Title: Sac3d1 SAC3 domain-containing protein 1 in Mus musculus [A6H687]

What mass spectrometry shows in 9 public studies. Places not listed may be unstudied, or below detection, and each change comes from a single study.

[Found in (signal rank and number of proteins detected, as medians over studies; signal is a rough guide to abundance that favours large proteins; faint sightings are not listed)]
* spermatocytes	no. 4100 of 7000 (1 study)
* embryonic stem cells	no. 4100 of 6200 (2 studies, 3700 to 4600)
* spermatogonia	no. 4500 of 7300 (1 study)
* round spermatids	no. 4500 of 7000 (1 study)
* primary neurons	no. 5300 of 9200 (1 study)

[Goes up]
* CD19+ B cells sorted from lymph nodes of adult C57BL/6 mice | LPS and IL-4 (24 h) vs naive | 20x (n=3)
* B cells purified from lymph nodes of adult C57BL/6 mice | anti-CD40 + IL-4 (40 h) vs naive | 3.3x (n=3)
* B cells purified from lymph nodes of adult C57BL/6 mice | anti-IgM (40 h) vs naive | 3.3x (n=3)
* B cells purified from lymph nodes of adult C57BL/6 mice | anti-IgM + anti-CD40 (40 h) vs naive | 4.2x (n=3)
* B cells purified from lymph nodes of adult C57BL/6 mice | anti-IgM + anti-CD40 + IL-4 (40 h) vs naive | 4.1x (n=3)
* B cells purified from lymph nodes of adult C57BL/6 mice | anti-IgM + IL-4 (40 h) vs naive | 3.6x (n=3)
* primary CD4+ T cells from mice transduced with an empty vector | CD3/CD28 activation for 48 h vs non-stimulated, empty vector | 1.5x (n=4)
* CD8+ T cells from wild-type mice | CD3/CD28 stimulation for 48 h vs not stimulated, Foxk1 knockout | 1.7x (n=4)

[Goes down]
* mouse EPP2 pancreatic cancer cells with doxycycline-induced Cas9 | 50 nM rapamycin (40 h) vs DMSO in Ctu1 knockout cells | 1.6x (n=5)
* mouse EPP2 pancreatic cancer cells with doxycycline-induced Cas9 | 50 nM rapamycin (40 h) vs DMSO in Elp3 knockout cells | 1.6x (n=5)
* right ventricle of mice | Pkp2 conditional knockout vs control | 3.3x (n=5)
* sorted male germ cells from mouse testis | zygotene vs leptotene spermatocytes | 1.6x (n=3)